== VDAC2 – Outer mitochondrial membrane protein porin 2 in Callithrix jacchus ==

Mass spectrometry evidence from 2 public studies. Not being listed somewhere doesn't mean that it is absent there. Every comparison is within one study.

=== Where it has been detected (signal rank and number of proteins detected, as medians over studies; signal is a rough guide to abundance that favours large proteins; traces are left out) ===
- testis	no. 240 of 2500 (1 study)
- testicular peritubular cells	no. 270 of 2200 (1 study)

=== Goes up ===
- immortalized marmoset testicular peritubular cells (iMKTPC) in culture | bleomycin (25 µg/ml, 24 h, analysed after 10 days) vs DMSO vehicle | 1.7-fold (n=4)